**Danio rerio myof Myoferlin**

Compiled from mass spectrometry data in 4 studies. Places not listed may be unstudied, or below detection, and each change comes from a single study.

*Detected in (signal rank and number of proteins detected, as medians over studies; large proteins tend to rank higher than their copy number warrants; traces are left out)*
• sperm  rank 330 of 4700 (1 study)
• larval trunk  rank 430 of 5700 (1 study)
• embryo  rank 2400 of 5700 (2 studies, 800 to 4000)